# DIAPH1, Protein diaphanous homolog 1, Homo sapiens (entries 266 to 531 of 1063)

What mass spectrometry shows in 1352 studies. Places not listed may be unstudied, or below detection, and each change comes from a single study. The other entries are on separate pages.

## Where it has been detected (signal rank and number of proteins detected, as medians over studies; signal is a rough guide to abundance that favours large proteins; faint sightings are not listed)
* CD8+ T cell clones: no. 590 of 2800 (1 study)
* Ramos cells: no. 740 of 4500 (5 studies, 660 to 1200)
* reticulocytes: no. 380 of 1200 (1 study)
* SK-BR-3 cells: no. 830 of 5600 (3 studies, 120 to 1300)
* HAP1 cells: no. 930 of 7000 (12 studies, middle half 380 to 1300)
* Ewing sarcoma cells: no. 960 of 7300 (1 study)
* adipose tissue mast cells: no. 610 of 3000 (1 study)
* CFPAC-1 cells: no. 530 of 2200 (2 studies, 490 to 560)
* H4 neuroglioma cells: no. 660 of 3500 (1 study)
* OE33 cells: no. 770 of 4600 (2 studies, 680 to 860)
* HPAC cells: no. 560 of 2400 (3 studies, 290 to 720)
* ovarian clear cell carcinoma cells: no. 890 of 6100 (1 study)
* oocytes: no. 500 of 1900 (1 study)
* mesenchymal stem cells: no. 910 of 6300 (3 studies, 120 to 1300)
* OCI-AML3 cells: no. 760 of 4300 (3 studies, 590 to 1400)
* mature monocyte-derived dendritic cells (Homo sapiens with human herpesvirus 1): no. 710 of 3800 (1 study)
* bone marrow stromal stem cells: no. 700 of 3700 (1 study)
* red blood cells: no. 330 of 800 (4 studies, 200 to 590)
* liver spheroids: no. 700 of 3700 (2 studies, 380 to 1000)
* EA.hy926 cells: no. 1000 of 7900 (2 studies, 700 to 1400)
* mammary xenograft tumor (Homo sapiens with Mus musculus): no. 1000 of 8100 (1 study)
* KYSE-270 cells: no. 1100 of 8300 (1 study)
* MFM223 and MDA-MB-231 cells: no. 970 of 6900 (1 study)
* NCI-H1975 cells: no. 860 of 5500 (2 studies, 540 to 1200)
* BT-474 cells: no. 900 of 5800 (4 studies, 220 to 1300)
* monocyte-derived mature dendritic cells (Homo sapiens with Human alphaherpesvirus 1): no. 740 of 3900 (1 study)
* BLM cells: no. 1000 of 7700 (1 study)
* Ewing sarcoma xenograft tumors (Homo sapiens with Mus musculus): no. 880 of 5600 (1 study)
* BJ-5ta cells: no. 950 of 6400 (1 study)
* BT-20 cells: no. 920 of 6000 (2 studies, 340 to 1500)
* A-498 cells: no. 860 of 5300 (2 studies, 490 to 1200)
* OVCAR-8 cells: no. 920 of 6000 (3 studies, 150 to 1500)
* HK-2 cells (Homo sapiens with Severe acute respiratory syndrome coronavirus 2): no. 780 of 4300 (1 study)
* JeKo-1 cells: no. 890 of 5500 (1 study)
* bone marrow reticulocytes: no. 500 of 1700 (1 study)
* kidney tubulointerstitium: no. 990 of 6800 (1 study)
* iPSC-derived astrocytes (Homo sapiens with JC polyomavirus): no. 1000 of 7600 (1 study)
* PC-3 cells: no. 920 of 5800 (10 studies, middle half 860 to 1500)
* esophagus: no. 640 of 2800 (6 studies, 170 to 1200)
* THP-1 macrophages: no. 840 of 4800 (8 studies, middle half 410 to 1200)
* retinal pigment epithelium: no. 1000 of 7100 (1 study)
* peripheral blood leukocytes: no. 780 of 4100 (1 study)
* podocytes: no. 630 of 2700 (2 studies, 450 to 810)
* HaCaT cells: no. 610 of 2500 (9 studies, middle half 480 to 800)
* T24 cells: no. 810 of 4400 (4 studies, 95 to 1500)
* patient-derived tumoroids: no. 1000 of 6600 (1 study)
* MOLM-13 cells: no. 860 of 4800 (4 studies, 240 to 1300)
* Huh7 cells: no. 1000 of 7200 (11 studies, middle half 810 to 1700)
* SKOV3-IP1 cells: no. 980 of 6300 (1 study)
* KARPAS-45 cells: no. 720 of 3400 (1 study)
* HCT116 cells: no. 880 of 5100 (34 studies, middle half 560 to 1200)
* Tig120 fibroblasts: no. 730 of 3500 (1 study)
* A549 cells: no. 990 of 6300 (26 studies, middle half 780 to 1600)
* NUGC-4 cells: no. 600 of 2300 (1 study)
* tear fluid: no. 680 of 3000 (5 studies, 300 to 1400)
* MCF10A cells: no. 840 of 4500 (10 studies, middle half 400 to 1100)
* leukocytes: no. 370 of 880 (1 study)
* HPAF-II cells: no. 650 of 2700 (3 studies, 600 to 770)
* SK-MEL-28 cells: no. 1100 of 7000 (2 studies, 540 to 1600)
* prefrontal cortex: no. 1200 of 8500 (1 study)
* glioma stem cells: no. 1100 of 7000 (3 studies, 570 to 1200)
* midbrain organoids: no. 1000 of 6300 (1 study)
* KCNR cells: no. 1200 of 8700 (1 study)
* liver sinusoidal endothelial cells: no. 1100 of 6800 (1 study)
* MM.1S cells: no. 970 of 5600 (8 studies, middle half 560 to 1400)
* C-28/I2 cells: no. 810 of 3800 (1 study)
* Hs 766T cells: no. 640 of 2400 (2 studies, 590 to 690)
* A549 cells (Homo sapiens with Influenza A virus): no. 1100 of 7100 (4 studies, 970 to 1600)
* H1299 cells: no. 1100 of 7300 (3 studies, 560 to 1500)
* EBC-1 cells: no. 930 of 5000 (2 studies, 790 to 1100)
* pancreatic cancer cells: no. 1100 of 7000 (2 studies, 860 to 1300)
* epidermis: no. 630 of 2300 (3 studies, 620 to 1600)
* ALL-SIL cells: no. 760 of 3300 (1 study)
* 2-cell embryo: no. 1000 of 6100 (1 study)
* dermal microvascular endothelial cells: no. 1100 of 6700 (2 studies, 430 to 1800)
* MKN cells: no. 630 of 2200 (1 study)
* ovarian tumor: no. 1200 of 7300 (3 studies, 1100 to 1400)
* prostate cancer organoids: no. 1100 of 7100 (1 study)
* Huh1 cells: no. 1000 of 5900 (2 studies, 260 to 1800)
* germinal vesicle oocytes: no. 1000 of 6000 (1 study)
* hTERT RPE-1 cells: no. 1100 of 7100 (3 studies, 310 to 2300)
* SW620 cells: no. 970 of 5000 (6 studies, 520 to 1900)
* lymph node: no. 610 of 2000 (1 study)
* T-REx-293 cells: no. 1100 of 7100 (2 studies, 890 to 1400)
* SK-N-BE(2) cells (Homo sapiens with Human alphaherpesvirus 3): no. 1000 of 5600 (1 study)
* pancreatic tumor epithelium: no. 770 of 3200 (1 study)
* Mast97 cells: no. 1300 of 8700 (1 study)
* NCI-H660 cells: no. 1300 of 9500 (1 study)
* SK-MEL-147 cells: no. 1200 of 8000 (1 study)
* Hep3B2.1-7 cells: no. 1100 of 6600 (1 study)
* naive pluripotent stem cells: no. 900 of 4300 (1 study)
* tumor pericytes: no. 1000 of 5600 (1 study)
* bone marrow leukemic blasts: no. 640 of 2200 (1 study)
* H292 cells: no. 560 of 1700 (1 study)
* MRC-5 cells: no. 950 of 4700 (2 studies, 640 to 1300)
* UPMD2 cells: no. 780 of 3200 (1 study)
* RKO cells: no. 1000 of 5200 (9 studies, middle half 900 to 1300)
* MUTZ-3 cells: no. 900 of 4200 (1 study)
* foreskin fibroblasts: no. 1000 of 5100 (2 studies, 370 to 1600)
* DLD-1 cells: no. 870 of 3800 (9 studies, middle half 730 to 1200)
* induced hepatocytes: no. 1100 of 5900 (1 study)
* MO3.13 cells: no. 790 of 3200 (1 study)
* MKL-1 cells (Homo sapiens with Merkel cell polyomavirus): no. 880 of 3900 (1 study)
* keratinocytes: no. 900 of 4100 (6 studies, 280 to 1300)
* SUIT-2 cells: no. 680 of 2300 (2 studies, 670 to 690)
* iPSC-derived cardioids: no. 960 of 4600 (1 study)
* Flp-In 293 cells: no. 1200 of 7700 (1 study)
* monocyte-derived mature dendritic cells: no. 890 of 3900 (1 study)
* SNU-387 cells: no. 1100 of 6300 (2 studies, 720 to 1500)
* sperm: no. 1000 of 5000 (3 studies, 580 to 2200)
* OVSAHO cells: no. 1000 of 5000 (1 study)
* pancreatic tumor: no. 1000 of 5100 (4 studies, 550 to 1300)
* monocyte-derived mature dendritic cells (Homo sapiens with Human alphaherpesvirus 2): no. 890 of 3900 (1 study)
* NCI-H292 cells: no. 640 of 2000 (1 study)
* hESC-derived organoids: no. 1200 of 7200 (1 study)
* BEAS-2B cells: no. 1000 of 5100 (2 studies, 890 to 1200)
* umbilical vein endothelial cells: no. 1100 of 5600 (4 studies, 850 to 1800)
* A1847 cells: no. 960 of 4400 (1 study)
* leukemic stem/progenitor cells: no. 1300 of 7800 (1 study)
* bone marrow: no. 900 of 3800 (2 studies, 880 to 910)
* Capan-2 cells: no. 710 of 2400 (3 studies, 380 to 760)
* H460 cells: no. 1200 of 6500 (1 study)
* A431 cells: no. 1100 of 6200 (4 studies, 920 to 1700)
* nasal secretions: no. 540 of 1400 (1 study)
* induced pluripotent stem cells: no. 1200 of 7300 (18 studies, middle half 840 to 1600)
* H9 embryonic stem cells: no. 990 of 4600 (1 study)
* TIG-3 cells: no. 1200 of 6700 (1 study)
* colon organoids: no. 1100 of 5400 (2 studies, 350 to 1800)
* NCH82 cells: no. 760 of 2600 (1 study)
* skin mast cells: no. 800 of 2900 (1 study)
* HPNE cells: no. 1100 of 4900 (1 study)
* ECRF24 cells: no. 860 of 3300 (1 study)
* internal thoracic artery endothelial cells: no. 830 of 3000 (1 study)
* HPB-ALL cells: no. 860 of 3200 (1 study)
* iPSC-derived cardiomyocyte differentiation culture: no. 1000 of 4400 (1 study)
* NBL-S cells: no. 940 of 3900 (1 study)
* Patu-T cells: no. 800 of 2800 (1 study)
* SW48 cells: no. 890 of 3400 (1 study)
* HEK293 cells: no. 1200 of 5900 (48 studies, middle half 860 to 1500)
* monocyte-derived macrophages: no. 950 of 3900 (10 studies, middle half 670 to 1500)
* TT cells: no. 1400 of 8100 (1 study)
* HEK293 Flp-In cells: no. 1400 of 8400 (1 study)
* AC16 cells: no. 1200 of 6500 (2 studies, 1200 to 1300)
* U251 cells: no. 1100 of 5400 (3 studies, 660 to 1300)
* T47D cells: no. 1000 of 4300 (8 studies, middle half 370 to 1400)
* macrophages: no. 930 of 3600 (2 studies, 760 to 1100)
* HMC3 cells: no. 1400 of 8100 (2 studies, 460 to 2300)
* Panc-1 cells: no. 1200 of 5600 (8 studies, middle half 770 to 1600)
* DU145 cells: no. 1200 of 6200 (2 studies, 920 to 1500)
* Flp-In T-REx 293 cells: no. 1400 of 8300 (1 study)
* LS174T cells: no. 1100 of 4700 (2 studies, 1000 to 1100)
* lymphoma cell lines: no. 1500 of 9100 (1 study)
* HEK293T cells: no. 1100 of 5300 (46 studies, middle half 750 to 1400)
* PEER cells: no. 900 of 3400 (1 study)
* C1R cells: no. 740 of 2200 (1 study)
* ARPE-19 cells: no. 1300 of 6600 (2 studies, 600 to 1900)
* bone marrow stromal cells: no. 840 of 2800 (2 studies, 590 to 1100)
* MIA PaCa-2 cells: no. 1100 of 5100 (13 studies, middle half 560 to 1200)
* HMy2.C1R cells: no. 1400 of 7700 (1 study)
* trophoblast stem cells: no. 1100 of 5200 (2 studies, 460 to 1800)
* MAST109 cells: no. 1500 of 8700 (1 study)
* NUGC cells: no. 750 of 2200 (1 study)
* cholangiocytes: no. 1400 of 7500 (1 study)
* LNCaP cells: no. 1100 of 5000 (8 studies, middle half 840 to 1400)
* iPSC-derived myoblasts: no. 1200 of 5700 (1 study)
* melanoma: no. 1400 of 7300 (3 studies, 1100 to 3300)
* dental pulp stem cells: no. 1100 of 4400 (1 study)
* sputum: no. 750 of 2200 (2 studies, 640 to 860)
* SW1463 cells: no. 1500 of 8600 (1 study)
* MNT-1 cells: no. 1200 of 5800 (2 studies, 810 to 1600)
* mature monocyte-derived dendritic cells (Homo sapiens with human herpesvirus 2): no. 990 of 3800 (1 study)
* KMS-34 cells: no. 1100 of 4700 (1 study)
* BeWo b30 cells: no. 1000 of 4000 (1 study)
* QBI-293 cells: no. 1300 of 7000 (1 study)
* gastric tumor tissue immune cells: no. 660 of 1600 (1 study)
* NT2-D1 cells: no. 1100 of 4800 (1 study)
* HGEK-16 gingival keratinocytes (Homo sapiens with Aggregatibacter aphrophilus): no. 940 of 3300 (1 study)
* B cells: no. 880 of 2900 (3 studies, 270 to 1200)
* SW1710 cells: no. 820 of 2500 (1 study)
* ovarian carcinoma: no. 1100 of 4400 (1 study)
* brain microvascular endothelial cells: no. 1100 of 4900 (5 studies, 950 to 2000)
* pancreatic duct-like organoids: no. 1200 of 5200 (2 studies, 1100 to 1300)
* LP-1 cells: no. 1500 of 8100 (1 study)
* pancreatic stroma: no. 1200 of 5300 (1 study)
* RPTEC/TERT1 cells: no. 860 of 2700 (1 study)
* LNCaP-abl cells: no. 720 of 1900 (1 study)
* VCaP cells: no. 1300 of 6300 (2 studies, 1000 to 1600)
* primary hepatocytes: no. 1200 of 4900 (3 studies, 1200 to 1500)
* HBLAK cells: no. 820 of 2400 (1 study)
* skin-derived mast cells: no. 1100 of 4100 (1 study)
* AML cells: no. 1300 of 5800 (4 studies, 120 to 1700)
* bone marrow mesenchymal stem cells: no. 1200 of 5500 (2 studies, 310 to 2200)
* SK-N-BE(2) cells: no. 1400 of 6600 (2 studies, 1000 to 1700)
* NCI-H838 cells: no. 940 of 3100 (1 study)
* NT2 cells: no. 1300 of 6100 (2 studies, 1100 to 1600)
* liver: no. 1200 of 4700 (21 studies, middle half 840 to 1600)
* SeAx cells: no. 1000 of 3500 (1 study)
* thrombus: no. 720 of 1800 (2 studies, 420 to 1000)
* heart left ventricle: no. 1400 of 6800 (2 studies, 1200 to 1600)
* 22Rv1 cells: no. 1200 of 5100 (9 studies, middle half 650 to 1400)
* amnion: no. 790 of 2100 (1 study)
* gingival fibroblasts (Homo sapiens with Human alphaherpesvirus 1): no. 1200 of 5200 (1 study)
* H4 cells: no. 1200 of 5100 (1 study)
* trophectoderm-like cells: no. 1600 of 8600 (1 study)
* lung: no. 1100 of 4000 (8 studies, middle half 720 to 1500)
* glioblastoma cells: no. 1400 of 6400 (5 studies, 290 to 2400)
* occipital artery: no. 1100 of 4200 (1 study)
* aortic endothelial cells: no. 1400 of 6100 (2 studies, 810 to 1900)
* skull: no. 1100 of 4200 (2 studies, 370 to 1900)
* A375R cells: no. 1300 of 5600 (1 study)
* hepatocytes: no. 1000 of 3500 (7 studies, 740 to 1400)
* LN-229 cells: no. 780 of 2000 (2 studies, 570 to 990)
* Caki-2 cells: no. 1000 of 3300 (1 study)
* neuroblastoma cells: no. 1100 of 3800 (1 study)
* RD cells: no. 1600 of 7700 (2 studies, 1400 to 1700)
* SH-SY5Y cells: no. 1500 of 7500 (12 studies, middle half 1200 to 2000)
* HGEK-16 gingival keratinocytes (Homo sapiens with Aggregatibacter actinomycetemcomitans): no. 1000 of 3300 (1 study)
* pancreatic ductal adenocarcinoma xenograft (Homo sapiens with Mus musculus): no. 940 of 2800 (1 study)
* mobilized peripheral blood CD34+ cells: no. 1600 of 8300 (1 study)
* SK-MEL-2 cells: no. 1400 of 6600 (1 study)
* LPS141 cells: no. 1400 of 6600 (1 study)
* HUVEC: no. 1400 of 6300 (6 studies, 740 to 2000)
* pancreatic ductal adenocarcinoma cells: no. 680 of 1400 (1 study)
* colon cancer cells: no. 1400 of 6100 (1 study)
* AGS cells: no. 1300 of 5300 (3 studies, 1000 to 1500)
* OPM-2 cells: no. 1600 of 8100 (1 study)
* naive B cells: no. 1000 of 3300 (2 studies, 900 to 1200)
* honeycomb cyst airway: no. 1100 of 3500 (1 study)
* middle temporal gyrus: no. 1000 of 3200 (1 study)
* MDA-MB-415 cells: no. 1100 of 4000 (1 study)
* mature monocyte-derived dendritic cells: no. 1100 of 3800 (1 study)
* HGEK-16 gingival keratinocytes: no. 1000 of 3100 (1 study)
* H226 cells: no. 1000 of 3100 (1 study)
* tumor interstitial fluid: no. 860 of 2200 (1 study)
* chronic lymphocytic leukemia cells: no. 1100 of 3800 (3 studies, 640 to 1700)
* microglia: no. 1600 of 7200 (1 study)
* spleen: no. 1000 of 3200 (1 study)
* hCMEC/D3 cells: no. 1400 of 5500 (2 studies, 1300 to 1500)
* cytotrophoblast progenitor cells: no. 1000 of 2900 (1 study)
* bone marrow mesenchymal progenitor cells: no. 1100 of 3500 (1 study)
* 3D bone model: no. 1100 of 3300 (1 study)
* 2102Ep cells: no. 1100 of 3200 (1 study)
* CD34+ bone marrow cells: no. 1200 of 4100 (1 study)
* HGEK-16 gingival keratinocytes (Homo sapiens with Aggregatibacter aphrophilus with Aggregatibacter actinomycetemcomitans): no. 1100 of 3300 (1 study)
* SK-OV-3 cells: no. 1300 of 4400 (4 studies, 1100 to 1500)
* Caki-1 cells: no. 1000 of 2800 (2 studies, 920 to 1100)
* OCI cells: no. 1000 of 2900 (1 study)
* blood serum: no. 690 of 1300 (1 study)
* lung endothelial cells: no. 1800 of 8500 (1 study)
* skin organoid epidermis: no. 1600 of 7100 (1 study)
* kidney endothelial cells: no. 1800 of 8500 (1 study)
* skin fibroblasts: no. 1200 of 4100 (9 studies, middle half 950 to 1800)
* gingival crevicular fluid (Homo sapiens with microbial community): no. 970 of 2500 (1 study)
* cartilage chondrocytes: no. 1100 of 3100 (1 study)
* cancer-associated fibroblasts: no. 1600 of 6700 (2 studies, 590 to 2600)
* colon: no. 1300 of 4400 (6 studies, 720 to 2100)
* HCC1937 cells: no. 1300 of 4100 (1 study)
* H1688 cells: no. 920 of 2200 (1 study)
* bone marrow mesenchymal stromal cells: no. 1400 of 4800 (2 studies, 860 to 1900)
* blood plasma: no. 670 of 1100 (2 studies, 650 to 690)
* SUIT-2.028 cells: no. 840 of 1700 (1 study)
* fibroblasts: no. 1500 of 5700 (6 studies, 170 to 2600)
* JHOC-5 cells: no. 1700 of 6900 (2 studies, 1300 to 2000)
* skeletal muscle fibers: no. 990 of 2400 (1 study)
* sensorimotor cortex: no. 1100 of 3200 (1 study)
* epidermis of skin equivalent: no. 1200 of 3700 (1 study)